== met6 (Homoserine O-acetyltransferase), Schizosaccharomyces pombe ==

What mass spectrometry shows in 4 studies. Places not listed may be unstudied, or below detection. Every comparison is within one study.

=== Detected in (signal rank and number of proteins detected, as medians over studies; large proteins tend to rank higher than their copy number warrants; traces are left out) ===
• cultured cells — #1500 of 2400 (3 studies, 1300 to 1500)

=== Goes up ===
• fission yeast p41-nmt1:slp1 cells grown in EMM; thiamine (6 h, slp1 repression) vs 0 h: 1.7-fold (n=4)

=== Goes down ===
• Schizosaccharomyces pombe whole-cell lysates; phosphate-free medium for 4 h vs before starvation: 1.7-fold
• Schizosaccharomyces pombe whole-cell lysates; phosphate-free medium for 8 h vs before starvation: 2.5-fold
• Schizosaccharomyces pombe whole-cell lysates; phosphate-free medium for 12 h vs before starvation: 2.6-fold
• Schizosaccharomyces pombe whole-cell lysates; phosphate-free medium for 24 h vs before starvation: 3.5-fold